**A0A0D9SDP0 (EF-hand domain-containing protein), Chlorocebus sabaeus**

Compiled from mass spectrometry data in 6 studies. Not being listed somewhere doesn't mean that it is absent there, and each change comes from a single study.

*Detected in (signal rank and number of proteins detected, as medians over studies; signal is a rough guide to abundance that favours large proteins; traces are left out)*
Vero E6 cells (Chlorocebus sabaeus with Severe acute respiratory syndrome coronavirus 2) | rank 430 of 2400 (5 studies, 160 to 2600)
COS-7 cells | rank 800 of 7900 (1 study)
Vero E6 cells | rank 2600 of 6100 (1 study)